Oryza sativa P0466H10.37-1 (Pyrroline-5-carboxylate reductase) [A0A8U0WPU1]

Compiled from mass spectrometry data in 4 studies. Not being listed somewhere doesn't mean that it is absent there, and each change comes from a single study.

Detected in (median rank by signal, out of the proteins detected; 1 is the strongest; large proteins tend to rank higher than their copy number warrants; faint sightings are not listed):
• seed; no. 1300 of 6000 (1 study)
• leaf; no. 2400 of 7800 (3 studies, 1100 to 6700)
• seedling; no. 2400 of 4200 (1 study)